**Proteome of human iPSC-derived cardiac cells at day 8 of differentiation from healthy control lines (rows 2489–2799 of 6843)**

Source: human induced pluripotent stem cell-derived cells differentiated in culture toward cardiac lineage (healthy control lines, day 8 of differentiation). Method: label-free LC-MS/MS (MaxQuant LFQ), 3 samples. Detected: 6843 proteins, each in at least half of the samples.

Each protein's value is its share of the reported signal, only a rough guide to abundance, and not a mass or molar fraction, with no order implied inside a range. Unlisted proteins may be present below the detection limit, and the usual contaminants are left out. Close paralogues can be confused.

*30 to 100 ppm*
ARSB (Arylsulfatase B)
CFAP20 (Cilia- and flagella-associated protein 20)
CLPP (ATP-dependent Clp protease proteolytic subunit, mitochondrial)
DHRS7B (Dehydrogenase/reductase SDR family member 7B)
EARS2 (Nondiscriminating glutamyl-tRNA synthetase EARS2, mitochondrial)
EXOC1 (Exocyst complex component 1)
GIGYF2 (GRB10-interacting GYF protein 2)
GPX1 (Glutathione peroxidase 1)
HSD17B11 (Estradiol 17-beta-dehydrogenase 11)
PCM1 (Pericentriolar material 1 protein)
PPIH (Peptidyl-prolyl cis-trans isomerase H)
RPP30 (Ribonuclease P protein subunit p30)
RSU1 (Ras suppressor protein 1)
SMARCD2 (SWI/SNF-related matrix-associated actin-dependent regulator of chromatin subfamily D member 2)
YBX3 (Y-box-binding protein 3)

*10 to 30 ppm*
AARS2 (Alanine--tRNA ligase, mitochondrial)
ABCF3 (ATP-binding cassette sub-family F member 3)
ABHD11 (sn-1-specific diacylglycerol lipase ABHD11)
ABRACL (Costars family protein ABRACL)
ACAD8 (Isobutyryl-CoA dehydrogenase, mitochondrial)
ACSL4 (Long-chain-fatty-acid--CoA ligase 4)
ADGRL2 (Adhesion G protein-coupled receptor L2)
ADPRHL1 (Inactive ADP-ribosyltransferase ARH2)
AGPAT5 (1-acyl-sn-glycerol-3-phosphate acyltransferase epsilon)
AIDA (Axin interactor, dorsalization-associated protein)
AKAP17A (A-kinase anchor protein 17A)
AKAP8 (A-kinase anchor protein 8)
AKAP8L (A-kinase anchor protein 8-like)
ALCAM (CD166 antigen)
ALDH16A1 (Aldehyde dehydrogenase family 16 member A1)
ALG1 (Chitobiosyldiphosphodolichol beta-mannosyltransferase)
ANKRD17 (Ankyrin repeat domain-containing protein 17)
ARF6 (ADP-ribosylation factor 6)
ARFGAP2 (ADP-ribosylation factor GTPase-activating protein 2)
ARG2 (Arginase-2, mitochondrial)
ARHGEF1 (Rho guanine nucleotide exchange factor 1)
ARL2 (ADP-ribosylation factor-like protein 2)
ARMCX2 (Armadillo repeat-containing X-linked protein 2)
ARPC5L (Actin-related protein 2/3 complex subunit 5-like protein)
ATM (Serine-protein kinase ATM)
AURKB (Aurora kinase B)
BAG2 (BAG family molecular chaperone regulator 2)
BAG3 (BAG family molecular chaperone regulator 3)
BAZ2A (Bromodomain adjacent to zinc finger domain protein 2A)
BEND3 (BEN domain-containing protein 3)
BRK1 (Protein BRICK1)
BUD31 (Protein BUD31 homolog)
CA14 (Carbonic anhydrase 14)
CAPG (Macrophage-capping protein)
CASP6 (Caspase-6)
CCDC134 (Coiled-coil domain-containing protein 134)
CCDC43 (Coiled-coil domain-containing protein 43)
CCN1 (CCN family member 1)
CD276 (CD276 antigen)
CDC16 (Cell division cycle protein 16 homolog)
CDC23 (Cell division cycle protein 23 homolog)
CDC27 (Cell division cycle protein 27 homolog)
CDK9 (Cyclin-dependent kinase 9)
CELF2 (CUGBP Elav-like family member 2)
CGGBP1 (CGG triplet repeat-binding protein 1)
CHD1L (Chromodomain-helicase-DNA-binding protein 1-like)
CHP1 (Calcineurin B homologous protein 1)
CHTOP (Chromatin target of PRMT1 protein)
CLNS1A (Methylosome subunit pICln)
CMTR1 (Cap-specific mRNA (nucleoside-2'-O-)-methyltransferase 1)
COA3 (Cytochrome c oxidase assembly factor 3 homolog, mitochondrial)
COASY (Bifunctional coenzyme A synthase)
COL6A2 (Collagen alpha-2(VI) chain)
COX6A1 (Cytochrome c oxidase subunit 6A1, mitochondrial)
CPOX (Oxygen-dependent coproporphyrinogen-III oxidase, mitochondrial)
CPXM1 (Probable carboxypeptidase X1)
CSNK1E (Casein kinase I isoform epsilon)
CTDP1 (RNA polymerase II subunit A C-terminal domain phosphatase)
CTDSPL2 (CTD small phosphatase-like protein 2)
CTNNA2 (Catenin alpha-2)
CXXC1 (CXXC-type zinc finger protein 1)
CZIB (CXXC motif containing zinc binding protein)
DAPK3 (Death-associated protein kinase 3)
DCPS (m7GpppX diphosphatase)
DCTN3 (Dynactin subunit 3)
DDAH1 (N(G),N(G)-dimethylarginine dimethylaminohydrolase 1)
DFFA (DNA fragmentation factor subunit alpha)
DHFR (Dihydrofolate reductase)
DHRS4 (Dehydrogenase/reductase SDR family member 4)
DHRS7 (Dehydrogenase/reductase SDR family member 7)
DHX16 (Pre-mRNA-splicing factor ATP-dependent RNA helicase DHX16)
DHX37 (Probable ATP-dependent RNA helicase DHX37)
DHX57 (Putative ATP-dependent RNA helicase DHX57)
DMAP1 (DNA methyltransferase 1-associated protein 1)
DNAJA3 (DnaJ homolog subfamily A member 3, mitochondrial)
DNAJB6 (DnaJ homolog subfamily B member 6)
DNAJC19 (Mitochondrial import inner membrane translocase subunit TIM14)
DNAJC2 (DnaJ homolog subfamily C member 2)
DNAJC9 (DnaJ homolog subfamily C member 9)
DNPH1 (5-hydroxymethyl-dUMP N-hydrolase)
DOCK1 (Dedicator of cytokinesis protein 1)
DST (Dystonin)
DVL2 (Segment polarity protein dishevelled homolog DVL-2)
DYNLT1 (Dynein light chain Tctex-type 1)
EFHD1 (EF-hand domain-containing protein D1)
EFHD2 (EF-hand domain-containing protein D2)
EIF2AK4 (eIF-2-alpha kinase GCN2)
EIF2B2 (Translation initiation factor eIF2B subunit beta)
EIF2B5 (Translation initiation factor eIF2B subunit epsilon)
ELP3 (Elongator complex protein 3)
EMC7 (Endoplasmic reticulum membrane protein complex subunit 7)
EMG1 (Ribosomal RNA small subunit methyltransferase NEP1)
ENOPH1 (Enolase-phosphatase E1)
EPHA2 (Ephrin type-A receptor 2)
EPM2AIP1 (EPM2A-interacting protein 1)
EPS15L1 (Epidermal growth factor receptor substrate 15-like 1)
ERBB2 (Receptor tyrosine-protein kinase erbB-2)
EXOC6B (Exocyst complex component 6B)
EXOC8 (Exocyst complex component 8)
FADS1 (Acyl-CoA (8-3)-desaturase)
FBXO30 (F-box only protein 30)
FIP1L1 (Pre-mRNA 3'-end-processing factor FIP1)
FIS1 (Mitochondrial fission 1 protein)
FLAD1 (FAD synthase)
FRG1 (Protein FRG1)
GALNT7 (N-acetylgalactosaminyltransferase 7)
GFPT2 (Glutamine--fructose-6-phosphate aminotransferase [isomerizing] 2)
GLI3 (Transcriptional activator GLI3)
GLMN (Glomulin)
GM2A (Ganglioside GM2 activator)
GMFB (Glia maturation factor beta)
GNA13 (Guanine nucleotide-binding protein subunit alpha-13)
GNL3L (Guanine nucleotide-binding protein-like 3-like protein)
GOPC (Golgi-associated PDZ and coiled-coil motif-containing protein)
GPSM1 (G-protein-signaling modulator 1)
GUSB (Beta-glucuronidase)
HDGFL3 (Hepatoma-derived growth factor-related protein 3)
HERC2 (E3 ubiquitin-protein ligase HERC2)
HEXA (Beta-hexosaminidase subunit alpha)
HIGD1A (HIG1 domain family member 1A, mitochondrial)
HMGN2 (Non-histone chromosomal protein HMG-17)
HPRT1 (Hypoxanthine-guanine phosphoribosyltransferase)
HTT (Huntingtin)
IDH3G (Isocitrate dehydrogenase [NAD] subunit gamma, mitochondrial)
IFT27 (Intraflagellar transport protein 27 homolog)
IMP4 (U3 small nucleolar ribonucleoprotein protein IMP4)
IMPA1 (Inositol monophosphatase 1)
INTS13 (Integrator complex subunit 13)
IRF2BP1 (Interferon regulatory factor 2-binding protein 1)
IRF2BPL (Probable E3 ubiquitin-protein ligase IRF2BPL)
ISOC1 (Isochorismatase domain-containing protein 1)
ITGA5 (Integrin alpha-5)
KIDINS220 (Kinase D-interacting substrate of 220 kDa)
KIF1A (Kinesin-like protein KIF1A)
LAMTOR3 (Ragulator complex protein LAMTOR3)
LAMTOR5 (Ragulator complex protein LAMTOR5)
LCMT1 (Leucine carboxyl methyltransferase 1)
LSM3 (U6 snRNA-associated Sm-like protein LSm3)
LTN1 (E3 ubiquitin-protein ligase listerin)
MACROD1 (ADP-ribose glycohydrolase MACROD1)
MAK16 (Protein MAK16 homolog)
MAP2 (Microtubule-associated protein 2)
MAP2K4 (Dual specificity mitogen-activated protein kinase kinase 4)
MARK2 (Serine/threonine-protein kinase MARK2)
MCU (Calcium uniporter protein, mitochondrial)
MDP1 (Magnesium-dependent phosphatase 1)
MECP2 (Methyl-CpG-binding protein 2)
METTL16 (RNA N(6)-adenosine-methyltransferase METTL16)
MEX3A (RNA-binding protein MEX3A)
MICAL2 ([F-actin]-monooxygenase MICAL2)
MIX23 (Protein MIX23)
MPDU1 (Mannose-P-dolichol utilization defect 1 protein)
MPDZ (Multiple PDZ domain protein)
MRPL14 (Large ribosomal subunit protein uL14m)
MRPL17 (Large ribosomal subunit protein bL17m)
MRPL18 (Large ribosomal subunit protein uL18m)
MRPL23 (Large ribosomal subunit protein uL23m)
MRPL45 (Large ribosomal subunit protein mL45)
MRPL48 (Large ribosomal subunit protein mL48)
MRPL50 (Large ribosomal subunit protein mL50)
MRPS10 (Small ribosomal subunit protein uS10m)
MRPS15 (Small ribosomal subunit protein uS15m)
MRPS18B (Small ribosomal subunit protein mS40)
MRPS24 (Small ribosomal subunit protein uS3m)
MTPAP (Poly(A) RNA polymerase, mitochondrial)
MYADM (Myeloid-associated differentiation marker)
MYH7B (Myosin-7B)
NACC1 (Nucleus accumbens-associated protein 1)
NADK2 (NAD kinase 2, mitochondrial)
NAGA (Alpha-N-acetylgalactosaminidase)
NAPG (Gamma-soluble NSF attachment protein)
NDUFAF7 (Protein arginine methyltransferase NDUFAF7, mitochondrial)
NDUFB1 (NADH dehydrogenase [ubiquinone] 1 beta subcomplex subunit 1)
NDUFB5 (NADH dehydrogenase [ubiquinone] 1 beta subcomplex subunit 5, mitochondrial)
NDUFB8 (NADH dehydrogenase [ubiquinone] 1 beta subcomplex subunit 8, mitochondrial)
NDUFV3 (NADH dehydrogenase [ubiquinone] flavoprotein 3, mitochondrial)
NECTIN2 (Nectin-2)
NEFM (Neurofilament medium polypeptide)
NFS1 (Cysteine desulfurase)
NGDN (Neuroguidin)
NOP14 (Nucleolar protein 14)
NOSIP (Nitric oxide synthase-interacting protein)
NQO2 (Ribosyldihydronicotinamide dehydrogenase [quinone])
NRBP1 (Nuclear receptor-binding protein)
NRP1 (Neuropilin-1)
NUDT12 (NAD-capped RNA hydrolase NUDT12)
OARD1 (ADP-ribose glycohydrolase OARD1)
ORC5 (Origin recognition complex subunit 5)
PAF1 (RNA polymerase II-associated factor 1 homolog)
PAIP1 (Polyadenylate-binding protein-interacting protein 1)
PAK4 (Serine/threonine-protein kinase PAK 4)
PAPOLA (Poly(A) polymerase alpha)
PARD6B (Partitioning defective 6 homolog beta)
PBXIP1 (Pre-B-cell leukemia transcription factor-interacting protein 1)
PCDH7 (Protocadherin-7)
PCID2 (PCI domain-containing protein 2)
PEF1 (Peflin)
PFDN2 (Prefoldin subunit 2)
PGM2 (Phosphopentomutase)
PIP4K2A (Phosphatidylinositol 5-phosphate 4-kinase type-2 alpha)
PMM2 (Phosphomannomutase 2)
PNO1 (RNA-binding protein PNO1)
PNP (Purine nucleoside phosphorylase)
POFUT2 (GDP-fucose protein O-fucosyltransferase 2)
POGLUT1 (Protein O-glucosyltransferase 1)
POGLUT2 (Protein O-glucosyltransferase 2)
POLR2L (DNA-directed RNA polymerases I, II, and III subunit RPABC5)
POTEE (POTE ankyrin domain family member E)
PPIC (Peptidyl-prolyl cis-trans isomerase C)
PPP6C (Serine/threonine-protein phosphatase 6 catalytic subunit)
PREB (Guanine nucleotide-exchange factor SEC12)
PRRC2A (Protein PRRC2A)
PRTG (Protogenin)
PSME4 (Proteasome activator complex subunit 4)
PTGFRN (Prostaglandin F2 receptor negative regulator)
PTGIS (Prostacyclin synthase)
PTPN12 (Tyrosine-protein phosphatase non-receptor type 12)
PTPN23 (Tyrosine-protein phosphatase non-receptor type 23)
PTPRF (Receptor-type tyrosine-protein phosphatase F)
QDPR (Dihydropteridine reductase)
RAB35 (Ras-related protein Rab-35)
RAB5A (Ras-related protein Rab-5A)
RANBP3 (Ran-binding protein 3)
RBM15B (Putative RNA-binding protein 15B)
RBM6 (RNA-binding protein 6)
RCL1 (RNA 3'-terminal phosphate cyclase-like protein)
RCOR1 (REST corepressor 1)
RICTOR (Rapamycin-insensitive companion of mTOR)
RMDN1 (Regulator of microtubule dynamics protein 1)
RNF214 (RING finger protein 214)
ROR1 (Inactive tyrosine-protein kinase transmembrane receptor ROR1)
RPS4Y1 (Small ribosomal subunit protein eS4, Y isoform 1)
RPS6KA3 (Ribosomal protein S6 kinase alpha-3)
SAFB2 (Scaffold attachment factor B2)
SAP130 (Histone deacetylase complex subunit SAP130)
SCAF11 (Protein SCAF11)
SCAF4 (SR-related and CTD-associated factor 4)
SDF2 (Stromal cell-derived factor 2)
SEC16A (Protein transport protein Sec16A)
SEC24A (Protein transport protein Sec24A)
SEC24B (Protein transport protein Sec24B)
SH3BP1 (SH3 domain-binding protein 1)
SLC35A4 (SLC35A4 upstream open reading frame protein)
SLC39A10 (Zinc transporter ZIP10)
SLC39A11 (Zinc transporter ZIP11)
SMARCAD1 (SWI/SNF-related matrix-associated actin-dependent regulator of chromatin subfamily A containing DEAD/H box 1)
SMC6 (Structural maintenance of chromosomes protein 6)
SNAP23 (Synaptosomal-associated protein 23)
SPAG9 (C-Jun-amino-terminal kinase-interacting protein 4)
SPOUT1 (28S rRNA (uridine-N(3))-methyltransferase)
STAG1 (Cohesin subunit SA-1)
STAT5B/STAT5A (Signal transducer and activator of transcription 5B)
STAU2 (Double-stranded RNA-binding protein Staufen homolog 2)
STX7 (Syntaxin-7)
SUZ12 (Polycomb protein SUZ12)
TASOR (Protein TASOR)
TEAD1 (Transcriptional enhancer factor TEF-1)
TFCP2 (Alpha-globin transcription factor CP2)
THUMPD3 (tRNA (guanine(6)-N(2))-methyltransferase THUMP3)
TIPRL (TIP41-like protein)
TMCO1 (Calcium load-activated calcium channel)
TMEM14C (Transmembrane protein 14C)
TMEM41B (Transmembrane protein 41B)
TMLHE (Trimethyllysine dioxygenase, mitochondrial)
TMSB15B/TMSB15A (Thymosin beta-15B)
TMX2 (Thioredoxin-related transmembrane protein 2)
TNKS1BP1 (182 kDa tankyrase-1-binding protein)
TOMM5 (Mitochondrial import receptor subunit TOM5 homolog)
TOMM7 (Mitochondrial import receptor subunit TOM7 homolog)
TPBG (Trophoblast glycoprotein)
TRIP10 (Cdc42-interacting protein 4)
TRNT1 (CCA tRNA nucleotidyltransferase 1, mitochondrial)
TXNRD1 (Thioredoxin reductase 1, cytoplasmic)
UBE4B (Ubiquitin conjugation factor E4 B)
UBXN7 (UBX domain-containing protein 7)
UFC1 (Ubiquitin-fold modifier-conjugating enzyme 1)
UQCC2 (Ubiquinol-cytochrome c reductase complex assembly factor 2)
USP47 (Ubiquitin carboxyl-terminal hydrolase 47)
UTP3 (Something about silencing protein 10)
VAMP3 (Vesicle-associated membrane protein 3)
VPS16 (Vacuolar protein sorting-associated protein 16 homolog)
VPS36 (Vacuolar protein-sorting-associated protein 36)
WDR70 (WD repeat-containing protein 70)
WIZ (Protein Wiz)
WNT8B (Protein Wnt-8b)
WRNIP1 (ATPase WRNIP1)
WTAP (Pre-mRNA-splicing regulator WTAP)
XPNPEP3 (Xaa-Pro aminopeptidase 3)
XXYLT1 (Xyloside xylosyltransferase 1)
YIPF5 (Protein YIPF5)
ZC3HC1 (Zinc finger C3HC-type protein 1)
ZNF185 (Zinc finger protein 185)
ZNF280C (Zinc finger protein 280C)
ZNF423 (Zinc finger protein 423)
ZPR1 (Zinc finger protein ZPR1)
ZRANB2 (Zinc finger Ran-binding domain-containing protein 2)